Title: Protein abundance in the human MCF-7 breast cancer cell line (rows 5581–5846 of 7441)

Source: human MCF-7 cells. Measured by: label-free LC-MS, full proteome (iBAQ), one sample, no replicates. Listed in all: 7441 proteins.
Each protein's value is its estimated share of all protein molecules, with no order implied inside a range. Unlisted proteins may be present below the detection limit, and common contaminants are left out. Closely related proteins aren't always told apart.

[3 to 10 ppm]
- AASS (Alpha-aminoadipic semialdehyde synthase, mitochondrial) [Q9UDR5]
- ABCB7 (Iron-sulfur clusters transporter ABCB7, mitochondrial) [O75027]
- ABCB8 (Mitochondrial potassium channel ATP-binding subunit) [Q9NUT2]
- ABLIM1 (Actin-binding LIM protein 1) [O14639]
- ACD (Adrenocortical dysplasia protein homolog) [Q96AP0]
- ADAM9 (Disintegrin and metalloproteinase domain-containing protein 9) [Q13443]
- ADCK5 (Uncharacterized aarF domain-containing protein kinase 5) [Q3MIX3]
- ADGRE5 (Adhesion G protein-coupled receptor E5) [P48960]
- ADGRL1 (Adhesion G protein-coupled receptor L1) [O94910]
- AGFG2 (Arf-GAP domain and FG repeat-containing protein 2) [O95081]
- AIFM2 (Ferroptosis suppressor protein 1) [Q9BRQ8]
- ALG11 (GDP-Man:Man(3)GlcNAc(2)-PP-Dol alpha-1,2-mannosyltransferase) [Q2TAA5]
- AMMECR1L (AMMECR1-like protein) [Q6DCA0]
- AMPD3 (AMP deaminase 3) [Q01432]
- AP5S1 (AP-5 complex subunit sigma-1) [Q9NUS5]
- ARHGAP39 (Rho GTPase-activating protein 39) [Q9C0H5]
- ARVCF (Splicing regulator ARVCF) [O00192]
- ATG2A (Autophagy-related protein 2 homolog A) [Q2TAZ0]
- ATR (Serine/threonine-protein kinase ATR) [Q13535]
- AVEN (Cell death regulator Aven) [Q9NQS1]
- BARD1 (BRCA1-associated RING domain protein 1) [Q99728]
- BCL11B (B-cell lymphoma/leukemia 11B) [Q9C0K0]
- BICRAL (BRD4-interacting chromatin-remodeling complex-associated protein-like) [Q6AI39]
- BNIP2 (BCL2 interacting protein 2) [H7C096]
- BRAF (Serine/threonine-protein kinase B-raf) [P15056]
- C19orf12 (Protein C19orf12) [Q9NSK7]
- C2CD2L (Phospholipid transfer protein C2CD2L) [O14523]
- CABIN1 (Calcineurin-binding protein cabin-1) [Q9Y6J0]
- CACTIN (Splicing factor Cactin) [Q8WUQ7]
- CAMKV (CaM kinase-like vesicle-associated protein) [Q8NCB2]
- CBLL1 (E3 ubiquitin-protein ligase Hakai) [Q75N03]
- CCDC117 (Coiled-coil domain-containing protein 117) [Q8IWD4]
- CCDC92 (Coiled-coil domain-containing protein 92) [Q53HC0]
- CCNA2 (Cyclin-A2) [P20248]
- CCND3 (G1/S-specific cyclin-D3) [P30281]
- CCNT2 (Cyclin-T2) [O60583]
- CD320 (CD320 antigen) [Q9NPF0]
- CELSR1 (Cadherin EGF LAG seven-pass G-type receptor 1) [Q9NYQ6]
- CENPB (Major centromere autoantigen B) [P07199]
- CEP112 (Centrosomal protein of 112 kDa) [Q8N8E3]
- CEP41 (Centrosomal protein of 41 kDa) [Q9BYV8]
- CETN3 (Centrin-3) [O15182]
- CHKB (Choline/ethanolamine kinase) [Q9Y259]
- CHML (Rab proteins geranylgeranyltransferase component A 2) [P26374]
- CHPF2 (Chondroitin sulfate glucuronyltransferase) [Q9P2E5]
- CKAP2 (Cytoskeleton-associated protein 2) [Q8WWK9]
- COL6A6 (Collagen alpha-6(VI) chain) [A6NMZ7]
- COX15 (Heme A synthase COX15) [Q7KZN9]
- CPNE8 (Copine-8) [Q86YQ8]
- CPVL (Probable serine carboxypeptidase CPVL) [Q9H3G5]
- CRAT (Carnitine O-acetyltransferase) [P43155]
- CRBN (Protein cereblon) [Q96SW2]
- CROCC (Rootletin) [Q5TZA2]
- CYB5R4 (Cytochrome b5 reductase 4) [Q7L1T6]
- DCAF6 (DDB1- and CUL4-associated factor 6) [Q58WW2]
- DDHD1 (Phospholipase DDHD1) [Q8NEL9]
- DDHD2 (Triacylglycerol hydrolase DDHD2) [O94830]
- DDR2 (Discoidin domain-containing receptor 2) [Q16832]
- DNAJC11 (DnaJ homolog subfamily C member 11) [Q9NVH1]
- DNAJC5 (DnaJ homolog subfamily C member 5) [Q9H3Z4]
- DNAJC6 (Auxilin) [O75061]
- DOCK5 (Dedicator of cytokinesis protein 5) [Q9H7D0]
- DPP6 (A-type potassium channel modulatory protein DPP6) [P42658]
- DSC2 (Desmocollin-2) [Q02487]
- DST (Dystonin) [Q03001]
- DTX3L (E3 ubiquitin-protein ligase DTX3L) [Q8TDB6]
- ECT2 (Protein ECT2) [Q9H8V3]
- EEF1A2 (Elongation factor 1-alpha 2) [Q05639]
- EIF2AK4 (eIF-2-alpha kinase GCN2) [Q9P2K8]
- ELMO2 (Engulfment and cell motility protein 2) [Q96JJ3]
- EPB41L4B (Band 4.1-like protein 4B) [Q9H329]
- EPC2 (Enhancer of polycomb homolog 2) [Q52LR7]
- EPHB3 (Ephrin type-B receptor 3) [P54753]
- ERCC6 (DNA excision repair protein ERCC-6) [Q03468]
- FA2H (Fatty acid 2-hydroxylase) [Q7L5A8]
- FASTKD1 (FAST kinase domain-containing protein 1, mitochondrial) [Q53R41]
- FBXW4 (F-box/WD repeat-containing protein 4) [P57775]
- FKBP11 (Peptidyl-prolyl cis-trans isomerase FKBP11) [Q9NYL4]
- FNDC3B (Fibronectin type III domain-containing protein 3B) [Q53EP0]
- FNTB (Protein farnesyltransferase subunit beta) [P49356]
- FOXJ3 (Forkhead box protein J3) [Q9UPW0]
- GALC (Galactocerebrosidase) [P54803]
- GALNT1 (Polypeptide N-acetylgalactosaminyltransferase 1) [Q10472]
- GALNT10 (Polypeptide N-acetylgalactosaminyltransferase 10) [Q86SR1]
- GALNT12 (Polypeptide N-acetylgalactosaminyltransferase 12) [Q8IXK2]
- GAP43 (Neuromodulin) [P17677]
- GGA3 (ADP-ribosylation factor-binding protein GGA3) [Q9NZ52]
- GHDC (GH3 domain-containing protein) [Q8N2G8]
- GLIPR2 (Golgi-associated plant pathogenesis-related protein 1) [Q9H4G4]
- GLT8D1 (Glycosyltransferase 8 domain-containing protein 1) [Q68CQ7]
- GNPAT (Dihydroxyacetone phosphate acyltransferase) [O15228]
- GPT2 (Alanine aminotransferase 2) [Q8TD30]
- GRPEL2 (GrpE protein homolog 2, mitochondrial) [Q8TAA5]
- GTSE1 (G2 and S phase-expressed protein 1) [Q9NYZ3]
- GXYLT1 (Glucoside xylosyltransferase 1) [Q4G148]
- HAGHL (Hydroxyacylglutathione hydrolase-like protein) [Q6PII5]
- HEATR1 (HEAT repeat-containing protein 1) [Q9H583]
- HLCS (Biotin--protein ligase) [P50747]
- HROB (Homologous recombination OB-fold protein) [Q8N3J3]
- INO80 (Chromatin-remodeling ATPase INO80) [Q9ULG1]
- INPP5D (Phosphatidylinositol 3,4,5-trisphosphate 5-phosphatase 1) [Q92835]
- ITGA4 (Integrin alpha-4) [P13612]
- ITPKC (Inositol-trisphosphate 3-kinase C) [Q96DU7]
- ITSN1 (Intersectin-1) [Q15811]
- KAT2A (Histone acetyltransferase KAT2A) [Q92830]
- KATNA1 (Katanin p60 ATPase-containing subunit A1) [O75449]
- KCNAB2 (Voltage-gated potassium channel subunit beta-2) [Q13303]
- KCTD9 (BTB/POZ domain-containing protein KCTD9) [Q7L273]
- KIAA0319L (Dyslexia-associated protein KIAA0319-like protein) [Q8IZA0]
- KIAA1217 (Sickle tail protein homolog) [Q5T5P2]
- KIAA2013 (Uncharacterized protein KIAA2013) [Q8IYS2]
- KIF13A (Kinesin-like protein KIF13A) [Q9H1H9]
- KIF20B (Kinesin-like protein KIF20B) [Q96Q89]
- KLHDC3 (Kelch domain-containing protein 3) [Q9BQ90]
- LAT (Linker for activation of T-cells family member 1) [O43561]
- LENG8 (Leukocyte receptor cluster member 8) [Q96PV6]
- LMAN2L (VIP36-like protein) [Q9H0V9]
- LONP2 (Lon protease homolog 2, peroxisomal) [Q86WA8]
- LPCAT4 (Lysophospholipid acyltransferase LPCAT4) [Q643R3]
- LPGAT1 (Acyl-CoA:lysophosphatidylglycerol acyltransferase 1) [Q92604]
- LYN (Tyrosine-protein kinase Lyn) [P07948]
- LZTS1 (Leucine zipper putative tumor suppressor 1) [Q9Y250]
- MAGI1 (Membrane-associated guanylate kinase, WW and PDZ domain-containing protein 1) [Q96QZ7]
- MALT1 (Mucosa-associated lymphoid tissue lymphoma translocation protein 1) [Q9UDY8]
- MAN1A1 (Mannosyl-oligosaccharide 1,2-alpha-mannosidase IA) [P33908]
- MAP3K20 (Mitogen-activated protein kinase kinase kinase 20) [Q9NYL2]
- MAPK12 (Mitogen-activated protein kinase 12) [P53778]
- MARF1 (Meiosis regulator and mRNA stability factor 1) [Q9Y4F3]
- MCU (Calcium uniporter protein, mitochondrial) [Q8NE86]
- MED13L (Mediator of RNA polymerase II transcription subunit 13-like) [Q71F56]
- METTL8 (tRNA N(3)-cytidine methyltransferase METTL8, mitochondrial) [Q9H825]
- MEX3D (RNA-binding protein MEX3D) [Q86XN8]
- MFF (Mitochondrial fission factor) [Q9GZY8]
- MGA (MAX gene-associated protein) [Q8IWI9]
- MGRN1 (E3 ubiquitin-protein ligase MGRN1) [O60291]
- MICALL1 (MICAL-like protein 1) [Q8N3F8]
- MIEF1 (Mitochondrial dynamics protein MIEF1) [Q9NQG6]
- MKLN1 (Muskelin) [Q9UL63]
- MRC2 (C-type mannose receptor 2) [Q9UBG0]
- MRPL32 (Large ribosomal subunit protein bL32m) [Q9BYC8]
- MRTFA (Myocardin-related transcription factor A) [Q969V6]
- MTMR9 (Myotubularin-related protein 9) [Q96QG7]
- MTO1 (5-taurinomethyluridine-[tRNA] synthase subunit MTO1, mitochondrial) [Q9Y2Z2]
- MYBL2 (Myb-related protein B) [P10244]
- MYO18A (Unconventional myosin-XVIIIa) [Q92614]
- NAA40 (N-alpha-acetyltransferase 40) [Q86UY6]
- NAGPA (N-acetylglucosamine-1-phosphodiester alpha-N-acetylglucosaminidase) [Q9UK23]
- NAPB (Beta-soluble NSF attachment protein) [Q9H115]
- NCKAP1L (Nck-associated protein 1-like) [P55160]
- NDUFAB1 (Acyl carrier protein, mitochondrial) [O14561]
- NEFL (Neurofilament light polypeptide) [P07196]
- NEIL2 (Endonuclease 8-like 2) [Q969S2]
- NEK3 (Serine/threonine-protein kinase Nek3) [P51956]
- NET1 (Neuroepithelial cell-transforming gene 1 protein) [Q7Z628]
- NOL4L (Nucleolar protein 4 like) [Q5JYC0]
- NOMO1 (BOS complex subunit NOMO1) [Q15155]
- NOS1AP (Carboxyl-terminal PDZ ligand of neuronal nitric oxide synthase protein) [O75052]
- NOTCH2 (Neurogenic locus notch homolog protein 2) [Q04721]
- NPNT (Nephronectin) [Q6UXI9]
- NPRL3 (GATOR1 complex protein NPRL3) [Q12980]
- OGFOD2 (2-oxoglutarate and iron-dependent oxygenase domain-containing protein 2) [Q6N063]
- PANK3 (Pantothenate kinase 3) [Q9H999]
- PAQR4 (Progestin and adipoQ receptor family member 4) [Q8N4S7]
- PARP4 (Protein mono-ADP-ribosyltransferase PARP4) [Q9UKK3]
- PCDH1 (Protocadherin-1) [Q08174]
- PHACTR2 (Phosphatase and actin regulator 2) [O75167]
- PHF21A (PHD finger protein 21A) [Q96BD5]
- PHYKPL (5-phosphohydroxy-L-lysine phospho-lyase) [Q8IUZ5]
- PIAS2 (E3 SUMO-protein ligase PIAS2) [O75928]
- PIK3C2B (Phosphatidylinositol 4-phosphate 3-kinase C2 domain-containing subunit beta) [O00750]
- PKP2 (Plakophilin-2) [Q99959]
- PKP4 (Plakophilin-4) [Q99569]
- PLEKHH3 (Pleckstrin homology domain-containing family H member 3) [Q7Z736]
- PLSCR1 (Phospholipid scramblase 1) [O15162]
- PNISR (Arginine/serine-rich protein PNISR) [Q8TF01]
- POF1B (Protein POF1B) [Q8WVV4]
- POLG2 (DNA polymerase subunit gamma-2) [Q9UHN1]
- POLL (DNA polymerase lambda) [Q9UGP5]
- PPFIBP1 (Liprin-beta-1) [Q86W92]
- PRELID1 (PRELI domain-containing protein 1, mitochondrial) [Q9Y255]
- PRKACB (cAMP-dependent protein kinase catalytic subunit beta) [P22694]
- PRMT9 (Protein arginine N-methyltransferase 9) [Q6P2P2]
- PRR14 (Proline-rich protein 14) [Q9BWN1]
- PSTPIP2 (Proline-serine-threonine phosphatase-interacting protein 2) [Q9H939]
- PTAR1 (Protein prenyltransferase alpha subunit repeat-containing protein 1) [Q7Z6K3]
- PTDSS2 (Phosphatidylserine synthase 2) [Q9BVG9]
- PTPRA (Receptor-type tyrosine-protein phosphatase alpha) [P18433]
- PXMP2 (Peroxisomal membrane protein 2) [Q9NR77]
- RAB33A (Ras-related protein Rab-33A) [Q14088]
- RAD1 (Cell cycle checkpoint protein RAD1) [O60671]
- RAD54B (DNA repair and recombination protein RAD54B) [Q9Y620]
- RAMAC (RNA guanine-N7 methyltransferase activating subunit) [Q9BTL3]
- RBL2 (Retinoblastoma-like protein 2) [Q08999]
- REEP4 (Receptor expression-enhancing protein 4) [Q9H6H4]
- RHBDD2 (Rhomboid domain-containing protein 2) [Q6NTF9]
- RHOBTB3 (Rho-related BTB domain-containing protein 3) [O94955]
- RILPL1 (RILP-like protein 1) [Q5EBL4]
- RNF2 (E3 ubiquitin-protein ligase RING2) [Q99496]
- RNF220 (E3 ubiquitin-protein ligase RNF220) [Q5VTB9]
- RNF31 (E3 ubiquitin-protein ligase RNF31) [Q96EP0]
- ROBO1 (Roundabout homolog 1) [Q9Y6N7]
- RPP21 (Ribonuclease P protein subunit p21) [Q9H633]
- SAV1 (Protein salvador homolog 1) [Q9H4B6]
- SBF2 (Myotubularin-related protein 13) [Q86WG5]
- SCYL3 (Protein-associating with the carboxyl-terminal domain of ezrin) [Q8IZE3]
- SEC14L1 (SEC14-like protein 1) [Q92503]
- SEZ6L2 (Seizure 6-like protein 2) [Q6UXD5]
- SFR1 (Swi5-dependent recombination DNA repair protein 1 homolog) [Q86XK3]
- SH2D4A (SH2 domain-containing protein 4A) [Q9H788]
- SH3BP2 (SH3 domain-binding protein 2) [P78314]
- SIRT6 (NAD-dependent protein deacylase sirtuin-6) [Q8N6T7]
- SKP2 (S-phase kinase-associated protein 2) [Q13309]
- SLC19A1 (Reduced folate transporter) [P41440]
- SLC22A5 (Organic cation/carnitine transporter 2) [O76082]
- SLC25A10 (Mitochondrial dicarboxylate carrier) [Q9UBX3]
- SLC27A1 (Long-chain fatty acid transport protein 1) [Q6PCB7]
- SLC4A2 (Anion exchange protein 2) [P04920]
- SLC7A6 (Y+L amino acid transporter 2) [Q92536]
- SMAD3 (Mothers against decapentaplegic homolog 3) [P84022]
- SNAPC4 (snRNA-activating protein complex subunit 4) [Q5SXM2]
- SNX9 (Sorting nexin-9) [Q9Y5X1]
- SOS1 (Son of sevenless homolog 1) [Q07889]
- SPATA20 (Spermatogenesis-associated protein 20) [Q8TB22]
- STARD13 (StAR-related lipid transfer protein 13) [Q9Y3M8]
- STBD1 (Starch-binding domain-containing protein 1) [O95210]
- STN1 (CST complex subunit STN1) [Q9H668]
- SULF2 (Extracellular sulfatase Sulf-2) [Q8IWU5]
- TANK (TRAF family member-associated NF-kappa-B activator) [Q92844]
- TAPT1 (Transmembrane anterior posterior transformation protein 1 homolog) [Q6NXT6]
- TBC1D30 (TBC1 domain family member 30) [Q9Y2I9]
- TBCEL (Tubulin-specific chaperone cofactor E-like protein) [Q5QJ74]
- TBCK (TBC domain-containing protein kinase-like protein) [Q8TEA7]
- TBPL1 (TATA box-binding protein-like 1) [P62380]
- TDRD7 (Tudor domain-containing protein 7) [Q8NHU6]
- TIMMDC1 (Complex I assembly factor TIMMDC1, mitochondrial) [Q9NPL8]
- TIMP2 (Metalloproteinase inhibitor 2) [P16035]
- TMCC1 (Transmembrane and coiled-coil domains protein 1) [O94876]
- TMEM168 (Transmembrane protein 168) [Q9H0V1]
- TMEM183A/TMEM183BP (Transmembrane protein 183A) [Q8IXX5]
- TMEM231 (Transmembrane protein 231) [Q9H6L2]
- TMEM268 (Transmembrane protein 268) [Q5VZI3]
- TNRC6B (Trinucleotide repeat-containing gene 6B protein) [Q9UPQ9]
- TNS3 (Tensin-3) [Q68CZ2]
- TP53 (Cellular tumor antigen p53) [P04637]
- TRIO (Triple functional domain protein) [O75962]
- TTC33 (Tetratricopeptide repeat protein 33) [Q6PID6]
- TTL (Tubulin--tyrosine ligase) [Q8NG68]
- TUBB4A (Tubulin beta-4A chain) [P04350]
- TXNRD3 (Thioredoxin reductase 3) [Q86VQ6]
- TYSND1 (Peroxisomal leader peptide-processing protease) [Q2T9J0]
- UBAP1 (Ubiquitin-associated protein 1) [Q9NZ09]
- UEVLD (Ubiquitin-conjugating enzyme E2 variant 3) [Q8IX04]
- URGCP (Up-regulator of cell proliferation) [Q8TCY9]
- USP22 (Ubiquitin carboxyl-terminal hydrolase 22) [Q9UPT9]
- USP34 (Ubiquitin carboxyl-terminal hydrolase 34) [Q70CQ2]
- WDCP (WD repeat and coiled-coil-containing protein) [Q9H6R7]
- WDR41 (WD repeat-containing protein 41) [Q9HAD4]
- WDR43 (WD repeat-containing protein 43) [Q15061]
- YPEL5 (Protein yippee-like 5) [P62699]
- ZBED6 (Zinc finger BED domain-containing protein 6) [P86452]
- ZBTB21 (Zinc finger and BTB domain-containing protein 21) [Q9ULJ3]
- ZBTB40 (Zinc finger and BTB domain-containing protein 40) [Q9NUA8]
- ZNF146 (Zinc finger protein OZF) [Q15072]
- ZNF22 (Zinc finger protein 22) [P17026]
- ZNF280D (Zinc finger protein 280D) [Q6N043]
- ZNF525 (Zinc finger protein 525) [Q8N782]